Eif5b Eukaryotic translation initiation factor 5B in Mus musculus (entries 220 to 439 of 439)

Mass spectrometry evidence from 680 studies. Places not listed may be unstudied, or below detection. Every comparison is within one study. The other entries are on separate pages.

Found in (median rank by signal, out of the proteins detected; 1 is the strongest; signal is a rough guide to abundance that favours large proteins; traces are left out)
pre-B cells — #1300 of 3000 (2 studies, 540 to 2000)
Hoxb8-derived neutrophils — #1400 of 3900 (1 study)
morula — #920 of 1600 (3 studies, 830 to 950)
peritoneal macrophages — #1900 of 6800 (1 study)
prefrontal cortex — #1700 of 5600 (4 studies, 1300 to 2100)
cortical cultures (Mus musculus with Human alphaherpesvirus 1) — #1500 of 4100 (1 study)
kidney — #1700 of 5500 (22 studies, middle half 1300 to 2100)
saliva — #1200 of 2700 (1 study)
C2C12 myotubes — #1400 of 3800 (3 studies, 1400 to 1800)
lung — #1800 of 5700 (19 studies, middle half 1400 to 2200)
liver endothelial cells — #1500 of 4100 (1 study)
neuroblastoma tumor — #2200 of 8200 (2 studies, 2100 to 2200)
bone marrow-derived dendritic cells (Mus musculus with Murine coronavirus) — #1200 of 2600 (1 study)
induced regulatory T cells — #1500 of 3800 (1 study)
microglia — #1800 of 5600 (10 studies, middle half 1600 to 2400)
2-cell embryo — #1200 of 2200 (1 study)
1-cell embryo — #1200 of 2500 (1 study)
skeletal muscle — #1500 of 3700 (12 studies, middle half 1300 to 1900)
cortical thymic epithelial cells — #1400 of 2900 (1 study)
subcutaneous white adipose tissue — #2000 of 6100 (3 studies, 1900 to 2400)
colon crypt stem cells — #1000 of 1600 (1 study)
cultured hippocampal neurons — #1700 of 4400 (1 study)
intestine — #2000 of 6000 (4 studies, 860 to 2300)
forepaw — #1500 of 3500 (1 study)
colon absorptive progenitor cells — #1100 of 1600 (1 study)
left atrium — #1900 of 5300 (2 studies, 1800 to 2000)
mini-oocytes — #2100 of 6000 (1 study)
frontal cortex — #2000 of 5400 (2 studies, 960 to 3000)
visceral adipose tissue — #2200 of 6300 (2 studies, 2000 to 2300)
spleen T cells — #1600 of 3300 (1 study)
brown adipose tissue — #1900 of 4700 (8 studies, middle half 1600 to 2000)
right atrium — #2000 of 5500 (2 studies, 1900 to 2100)
forearm bone — #2200 of 6400 (1 study)
granulosa cells — #1600 of 3200 (1 study)
EpH4 cells — #1200 of 1800 (1 study)
aorta — #1900 of 4400 (3 studies, 1700 to 2800)
quadriceps muscle — #1600 of 3100 (3 studies, 1100 to 2300)
pelvis — #2200 of 6100 (1 study)
cerebral cortex — #2300 of 6300 (11 studies, middle half 1500 to 2700)
femur — #2300 of 6200 (1 study)
alveolar type 2 cells — #1800 of 3700 (1 study)
pulmonary artery smooth muscle cells — #1400 of 2200 (1 study)
subcutaneous adipose tissue — #2300 of 6200 (2 studies, 2000 to 2500)
full-grown oocytes — #1700 of 3200 (2 studies, 1400 to 1900)
kidney tubules — #2300 of 6100 (2 studies, 2100 to 2500)
lung neutrophils — #1900 of 4000 (2 studies, 1600 to 2200)
sciatic nerve — #2500 of 7000 (3 studies, 1900 to 2900)
brain — #2300 of 5800 (33 studies, middle half 1400 to 2700)
right ventricle — #2100 of 4900 (3 studies, 2000 to 2400)
muscle — #1800 of 3500 (2 studies, 1700 to 1900)
GT1-7 cells — #1900 of 3700 (1 study)
tibialis anterior muscle — #1700 of 3000 (1 study)
heart — #2000 of 4300 (22 studies, middle half 1300 to 2300)
soleus muscle — #2200 of 4900 (4 studies, 1900 to 2700)
left ventricle — #2200 of 4900 (4 studies, 1700 to 2300)
epididymal white adipose tissue — #2300 of 5500 (4 studies, 1200 to 3000)
liver-recruited macrophages — #2200 of 4600 (1 study)
gastrocnemius muscle — #1900 of 3400 (3 studies, 860 to 2700)
cortico-hippocampal neurons — #2000 of 3800 (1 study)
hippocampal CA pyramidal cell layer — #2000 of 3800 (1 study)
retinal progenitor cells — #2200 of 4700 (1 study)
cerebellum — #2500 of 6000 (7 studies, 1600 to 3100)
brain endothelial cells — #2600 of 6400 (2 studies, 2000 to 3100)
dentate gyrus granule cell layer — #2000 of 3700 (1 study)
hippocampus — #2300 of 4800 (26 studies, middle half 1800 to 2700)
blood myeloid cells — #2600 of 6000 (1 study)
kidney glomerulus — #3100 of 8800 (1 study)
calvaria — #2300 of 4600 (1 study)
striatum — #2600 of 5700 (7 studies, 140 to 4300)
circle of Willis — #2200 of 4000 (1 study)
dentate gyrus — #2500 of 4700 (1 study)
cortical GFP-negative cells — #2500 of 4700 (1 study)
astrocytes — #3100 of 6800 (2 studies, 2800 to 3400)
spinal cord — #2800 of 5300 (2 studies, 2100 to 3500)
retina — #2700 of 4500 (9 studies, middle half 1100 to 2800)
cortex — #2900 of 4200 (1 study)
hypothalamus — #3600 of 6300 (5 studies, 2100 to 3900)

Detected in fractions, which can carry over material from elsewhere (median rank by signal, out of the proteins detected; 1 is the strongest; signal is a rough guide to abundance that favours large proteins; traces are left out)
embryonic stem cells, mitotic chromosomes — #55 of 3100 (1 study)
embryonic fibroblasts, chromatin gradient fraction 5 — #52 of 570 (1 study)
embryonic fibroblasts, chromatin gradient fraction 4 — #120 of 1900 (1 study)
iKras PDAC cells, RNA-bound proteins (OOPS interface) — #210 of 2200 (1 study)
leptotene/zygotene spermatocytes, chromatin — #190 of 1700 (1 study)
blood plasma, extracellular vesicles — #190 of 1500 (1 study)
J774 macrophages, light membranes — #300 of 3100 (1 study)
liver, post-nuclear supernatant — #370 of 3800 (1 study)
primary myoblasts, cytoplasm — #370 of 3800 (1 study)
embryonic stem cells, nuclear extract — #380 of 3200 (2 studies, 240 to 530)
blood serum, depleted of abundant proteins — #290 of 1700 (2 studies, 150 to 430)
embryonic fibroblasts, membranes — #500 of 3700 (1 study)
C2C12 cells, cytoplasm — #690 of 6900 (1 study)
pachytene/diplotene/diakinesis spermatocytes, chromatin — #390 of 2000 (1 study)
hepatic stellate cells, cytosol — #480 of 3100 (1 study)
mesothelial cells, cytosol — #570 of 4200 (1 study)
MH-S cells, extracellular vesicles — #580 of 4300 (1 study)
embryonic stem cells, nucleus — #670 of 5400 (2 studies, 200 to 1100)
bone marrow, cytoplasm — #780 of 7300 (1 study)
MC38 cells, culture medium — #400 of 1800 (1 study)
embryonic stem cells, cytosol — #590 of 3300 (1 study)
embryonic stem cells, chromatin — #690 of 4200 (3 studies, 670 to 2200)
embryonic fibroblasts, cytoplasm — #540 of 2000 (1 study)
9091 pancreatic cancer cells, culture medium — #690 of 2700 (1 study)
brain and spinal cord, myelin — #890 of 4400 (1 study)
small intestinal epithelial cells, cytosol — #960 of 4900 (1 study)
8661 pancreatic cancer cells, culture medium — #700 of 2600 (1 study)
liver, cytoplasm — #1100 of 6600 (1 study)
liver, nuclear extract — #1100 of 6500 (1 study)
retina photoreceptor segments, photoreceptor segments — #770 of 3000 (1 study)
stem cells, chromatin — #920 of 4300 (1 study)
cerebral cortex, cytosol — #1300 of 8200 (1 study)
bone marrow, membranes — #1300 of 8500 (1 study)
pancreatic cancer cells, culture medium — #770 of 2800 (1 study)
hippocampus, cytosol — #1300 of 7800 (1 study)
intestinal organoids, mitochondria — #770 of 2700 (1 study)
pancreas, soluble fraction — #950 of 4000 (1 study)
heart left ventricle, soluble fraction — #940 of 3800 (1 study)
brown adipose tissue, mitochondria — #1000 of 4300 (1 study)
pluripotent stem cells, chromatin — #1200 of 5600 (1 study)
T-cell blasts, T-cell immunological synaptosomes — #980 of 3300 (1 study)
gastrocnemius muscle, soluble fraction — #1200 of 4300 (1 study)
gonadal white adipocytes, culture medium — #1500 of 6900 (1 study)
cerebral cortex, synaptoneurosomes — #1700 of 8600 (1 study)
mesothelial cells, membranes — #1600 of 6000 (1 study)
kidney, nuclear extract — #1900 of 7200 (1 study)
lung, nuclear extract — #1900 of 7400 (1 study)
small intestinal epithelial cells, membranes — #1900 of 6400 (1 study)

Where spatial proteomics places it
cytosol — kidney, liver

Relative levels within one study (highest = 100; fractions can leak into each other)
liver 100, kidney 60, brain 47
thymus 100, spleen 86
morula 100, blastocyst 92, 8-cell embryo 83, 4-cell embryo 54, down to late 1-cell embryo 44
BV-2 cells 100, cultured microglia 92, microglia 47
liver 100, kidney 77, brain 50
liver 100, small intestine 95, spleen 89, bone marrow 87, down to heart 34
paw skin 100, dorsal root ganglion 54, dorsal spinal cord 54, sciatic nerve 29
fractions of neural stem cells: cytosol 100, whole 56, nucleus 34
fractions of 4T1 cells: large extracellular vesicles 100, blebbisomes 66, small extracellular vesicles 56, 2800 g pellet 50, down to motile vesicles 14

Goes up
primary B cells from mouse lymph nodes, activated in culture | LPS + IL-4 stimulation vs naive | 3.4-fold (n=3)
primary B cells from mouse lymph nodes | activated vs naive | 3.8-fold (n=3)
CD19+ B cells sorted from lymph nodes of adult C57BL/6 mice | LPS and IL-4 (24 h) vs naive | 2.2-fold (n=3)
B cells purified from lymph nodes of adult C57BL/6 mice | anti-CD40 (40 h) vs naive | 2-fold (n=3)
B cells purified from lymph nodes of adult C57BL/6 mice | anti-CD40 + IL-4 (40 h) vs naive | 2.4-fold (n=3)
B cells purified from lymph nodes of adult C57BL/6 mice | anti-IgM (40 h) vs naive | 3-fold (n=3)
B cells purified from lymph nodes of adult C57BL/6 mice | anti-IgM + anti-CD40 (40 h) vs naive | 3-fold (n=3); this study has 2 more such comparisons
blastocysts from C57BL/6J female x PWK/PhJ male mice, cultured in vitro from 8-cell embryos vs full-grown oocytes of C57BL/6J female mice | blastocyst vs full-grown oocyte | 2.6-fold (n=2)
CD8+ T cells from wild-type mice | CD3/CD28 stimulation for 48 h vs not stimulated, Foxk1 knockout | 2-fold (n=4)
epididymal visceral white adipose tissue of mice | 4 weeks high-fat diet then 4 weeks chow vs 8 weeks regular chow | 2.8-fold (n=5)
cultured mouse keratinocytes co-cultured with dermal fibroblasts | Foxn1 overexpression vs GFP control, both in normoxia | 2.7-fold
cultured mouse keratinocytes co-cultured with dermal fibroblasts | Foxn1 overexpression vs GFP control, both in hypoxia | 2.5-fold
kidney of adult mice | unilateral ureteral obstruction vs sham operation | 2-fold (n=5)
whole lenses of postnatal day 1 C57BL/6J mice vs whole lenses of embryonic day 15.5 C57BL/6J mice | postnatal day 1 vs embryonic day 15.5, wild type | 1.3-fold (n=3)
naive CD4+ T cells purified from spleens of mice | 24 h activation with anti-CD3/CD28 vs resting, young mice | 2.2-fold (n=3)

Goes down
brain of C57BL/6J mice | 4 weeks vs 1 week of age | 1.7-fold (n=9)
mouse embryonic fibroblasts and early iPSC colonies during reprogramming with Yamanaka factors | CYLD-deficient vs wild-type, day 4 of reprogramming | 1.7-fold (n=3)
chromatin purified by SPACE from 46C mouse embryonic stem cells | 2i + LIF medium vs serum + LIF medium | 2.2-fold (n=2)
mouse embryonic stem cell-derived gastruloids | 48 h vs 0 h | 2-fold (n=3)
neutrophils differentiated from mouse Hoxb8 cells for 4 days vs mouse Hoxb8 cell-derived progenitors, before differentiation | day 4 neutrophils vs day 0 progenitors, control cells | 1.7-fold (n=3)
whole lenses of postnatal day 1 C57BL/6J mice | K6W-Ub transgenic vs wild type, at postnatal day 1 | 1.3-fold (n=3)
liver of mice | advanced NASH (fibrotic) vs normal | 1.7-fold (n=8)
mouse NIH-3T3 fibroblasts | valinomycin vs vehicle | 2.3-fold (n=3)

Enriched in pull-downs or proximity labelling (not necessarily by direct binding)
immunoprecipitates from the cytoplasmic fraction of mouse B16 melanoma cells | anti-EZH2 pull-down vs IgG control | quantified only in EZH2 IP (n=3)
BiCAP GFP-trap pull-downs of FAM134B1-Venus fragment complexes from C2C12 myotubes | doxycycline-induced V2 complementation vs no doxycycline | 2.8-fold (n=4)
BiCAP GFP-trap pull-downs of FAM134B1-Venus fragment complexes from C2C12 myotubes | FAM134B1/FAM134B2 complex pull-down vs uninduced control | 3.7-fold (n=4)
BioID streptavidin pull-downs from cultured mouse cortical neurons | MECP2 BioID pull-down vs luciferase BioID control | 2.3-fold (n=3)
mitotic lysate pellet of metaphase-arrested mouse E14Tg2a embryonic stem cells | flow-sorted mitotic chromosomes vs mitotic lysate pellet | 9.6-fold (n=3)
streptavidin pull-downs of APEX2-biotinylated proteins from the substantia nigra pars compacta of adult mice with Anxa1-Cre-targeted dopamine neurons | Anxa1-Cre APEX2 pull-down vs Cre-negative control, Lrrk2 G2019S vehicle | 6.8-fold (n=3)

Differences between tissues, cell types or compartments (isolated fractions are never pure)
extracellular vesicles from mouse 4T1 breast cancer cells | MoVes vs small EVs | 3.6-fold lower (n=3)
extracellular vesicles from mouse 4T1 breast cancer cells | MoVes vs large EVs | 8.2-fold lower (n=3)
Mus musculus | villi vs crypts, both pair-fed | 2.1-fold lower (n=7)
Mus musculus | kidney vs brain | 1.5-fold higher (n=2)
Mus musculus nuclear extract | kidney vs liver, ZT4 | 2.1-fold lower (n=3)
Mus musculus nuclear extract | kidney vs liver, ZT7 | 1.9-fold lower (n=3)
Mus musculus nuclear extract | kidney vs liver, ZT10 | 1.9-fold lower (n=3)
Mus musculus | liver vs brain | 2.1-fold higher (n=2)
Mus musculus | liver vs brain | 2-fold higher (n=2)
Mus musculus nuclear extract | lung vs liver, ZT7 | 2.6-fold lower (n=3)
Mus musculus nuclear extract | lung vs liver, ZT10 | 2.1-fold lower (n=3)
mouse neural stem cells | nucleus vs whole cell input | 1.7-fold lower (n=4)
mouse neural stem cells | nucleus vs cytosol | 3-fold lower (n=4)
Mus musculus | pDC vs cDC1 | 1.7-fold lower (n=4)
Mus musculus | outer nuclear layer vs photoreceptor segments, in control mice | 3.5-fold lower (n=6)
Mus musculus | epithelial cell-enriched fraction vs whole jejunum tissue | 1.5-fold higher (n=9)
Mus musculus T-cell blasts | exosomes vs parental cell lysate | 1.7-fold lower (n=3)
Mus musculus T-cell blasts | exosomes vs parental cell lysate | 2.2-fold lower (n=3)

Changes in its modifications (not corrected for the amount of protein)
S108 phosphorylation (Q05D44): mouse Ba/F3 pro-B cells expressing JAK2 | JAK2 V617F vs wild-type JAK2, both untreated | 3.4-fold higher (n=4)
S108 phosphorylation (Q05D44): Erk1-knockout, Erk2-null mouse embryonic stem cells expressing analogue-sensitive Erk2 Q103A and inducible cRAF-ErT2 | 4OHT induction of cRAF-ErT2 (2 h) vs non-induced, both with DMSO | 2.2-fold higher (n=3)
S108 phosphorylation (Q05D44): mouse NIH3T3 cell clones stably expressing human Erk1 | day 3 vs day 1 after plating, Erk1 R84H | 2.5-fold higher (n=3)
S114 phosphorylation (Q05D44): mouse Ba/F3 pro-B cells expressing JAK2 | JAK2 V617F vs wild-type JAK2, both untreated | 2.2-fold higher (n=4)
S114 phosphorylation (Q05D44): mouse Ba/F3 pro-B cells expressing JAK2 | EPO vs untreated, wild-type JAK2 | 2.1-fold higher (n=4)
S114 phosphorylation (Q05D44): mouse Ba/F3 pro-B cells expressing JAK2 | ruxolitinib and EPO vs EPO alone, wild-type JAK2 | 1.7-fold lower (n=4)
S1164 phosphorylation (Q05D44): mouse Ba/F3 pro-B cells expressing JAK2 V617F | Ybx1 shRNA knockdown vs non-targeting shRNA | 1.7-fold lower (n=4)
S1164 phosphorylation (Q05D44): quiescent primary lung fibroblasts from mice, grown to confluence in culture | 32 °C vs 37 °C, both in 350 mOsm/l medium | 1.5-fold lower (n=2)
S132 phosphorylation (Q05D44): mouse Ba/F3 pro-B cells expressing JAK2 | JAK2 V617F vs wild-type JAK2, both untreated | quantified only in WT untreated (n=4)
S137 phosphorylation (Q05D44): mouse Ba/F3 pro-B cells expressing JAK2 | JAK2 V617F vs wild-type JAK2, both untreated | 1.6-fold higher (n=4)
S139 phosphorylation (Q05D44): mouse Ba/F3 pro-B cells expressing JAK2 | JAK2 V617F vs wild-type JAK2, both untreated | 1.7-fold higher (n=4)
S139 phosphorylation (Q05D44): mouse Ba/F3 pro-B cells expressing JAK2 | ruxolitinib and EPO vs EPO alone, wild-type JAK2 | 1.5-fold higher (n=4)
S139 phosphorylation (Q05D44): mouse NIH3T3 cell clones stably expressing human Erk1 | day 3 vs day 1 after plating, wild-type Erk1 | 2.1-fold higher (n=3)
S183 phosphorylation (Q05D44): mouse Ba/F3 pro-B cells expressing JAK2 | JAK2 V617F vs wild-type JAK2, both untreated | 4-fold higher (n=4)
S183 phosphorylation (Q05D44): mouse Ba/F3 pro-B cells expressing JAK2 | EPO vs untreated, wild-type JAK2 | 3.8-fold higher (n=4)
S183 phosphorylation (Q05D44): mouse Ba/F3 pro-B cells expressing JAK2 | ruxolitinib and EPO vs EPO alone, wild-type JAK2 | 2.7-fold lower (n=4)
S183 phosphorylation (UID98005): mouse IB10 embryonic stem cells | 1 Gy X-rays vs unirradiated, 5 min after irradiation | 1.8-fold lower (n=6)
S183 phosphorylation (Q05D44): mouse NIH3T3 cell clones stably expressing human Erk1 | BVD-523 vs no inhibitor, Erk1 R84S, day 3 | 2.2-fold higher (n=3)
S184 phosphorylation (Q05D44): mouse Ba/F3 pro-B cells expressing JAK2 | JAK2 V617F vs wild-type JAK2, both untreated | quantified only in V617F untreated (n=4)
S184 phosphorylation (Q05D44): mouse NIH3T3 cell clones stably expressing human Erk1 | BVD-523 vs no inhibitor, Erk1 R84S, day 3 | 2.4-fold higher (n=3)
S187 phosphorylation (Q05D44): cortex of 4-6 week-old mice | TrkC D240A;D242A knock-in vs wild type | 1.4-fold lower (n=4)
S187 phosphorylation (UID27293): mouse IB10 embryonic stem cells | 1 Gy X-rays vs unirradiated, 5 min after irradiation | 1.5-fold lower (n=6)
S187 phosphorylation (Q05D44): mouse NIH3T3 cell clones stably expressing human Erk1 | BVD-523 vs no inhibitor, Erk1 R84S, day 3 | 2.3-fold higher (n=3)
S191 phosphorylation (Q05D44): liver of adult male fasted mice with inducible hepatocyte-specific Lkb1 deletion or Cre-negative Lkb1 flox littermate controls | hepatocyte Lkb1 knockout vs wild type, fasted | 4.2-fold higher (n=4)
S191 phosphorylation (Q05D44): mouse NIH3T3 cell clones stably expressing human Erk1 | BVD-523 vs no inhibitor, Erk1 R84S, day 3 | 6.7-fold higher (n=3)
S209 phosphorylation (Q05D44): mouse Ba/F3 pro-B cells expressing JAK2 | JAK2 V617F vs wild-type JAK2, both untreated | 1.8-fold higher (n=4)
S215 phosphorylation (Q05D44): hearts of 15-week-old male FVB mice | ErbB2 knock-in with ERRα knockout vs wild type | 1.6-fold higher (n=5)
S215 phosphorylation (Q05D44): striatum of mice | low dose SKF vs vehicle | 14-fold lower (n=4)
S223 phosphorylation (Q05D44): mouse Ba/F3 pro-B cells expressing JAK2 V617F | Ybx1 shRNA knockdown vs non-targeting shRNA | 1.7-fold higher (n=4)
S223 phosphorylation (Q05D44): mouse embryonic stem cells (E14TG2a) differentiated towards epiblast-like cells | 30 min of epiblast-like cell induction vs untreated | 4.4-fold lower (n=4)
S294 phosphorylation (Q05D44): mouse Ba/F3 pro-B cells expressing JAK2 V617F | Ybx1 shRNA knockdown vs non-targeting shRNA | 1.6-fold lower (n=4)
S571 phosphorylation (Q05D44): hippocampus of adult male C57BL/6N mice | pilocarpine-induced status epilepticus vs mock treatment, both 4 h after, diazepam given to both | 1.5-fold higher (n=4)
S580 phosphorylation (Q05D44): hippocampus of adult male C57BL/6N mice | pilocarpine-induced status epilepticus vs mock treatment, both 4 h after, diazepam given to both | 1.4-fold lower (n=4)
S591 phosphorylation (Q05D44): hippocampus of adult male C57BL/6N mice | pilocarpine-induced status epilepticus vs mock treatment, both 4 h after, diazepam given to both | 5-fold higher (n=4)
S591 phosphorylation (Q05D44): hippocampus of adult male C57BL/6N mice | pilocarpine-induced status epilepticus vs mock treatment, both 24 h after, diazepam given to both | 9.6-fold higher (n=4)
S591 phosphorylation (Q05D44): quiescent primary lung fibroblasts from mice, grown to confluence in culture | 450 mOsm/l medium vs 350 mOsm/l control, both at 37 °C | 1.7-fold lower (n=2)
S591 phosphorylation (Q05D44): quiescent primary lung fibroblasts from mice, grown to confluence in culture | 32 °C vs 37 °C, both in 350 mOsm/l medium | 1.7-fold higher (n=2)
T287 phosphorylation (Q05D44): mouse Ba/F3 pro-B cells expressing JAK2 | ruxolitinib and EPO vs EPO alone, wild-type JAK2 | 2.7-fold higher (n=4)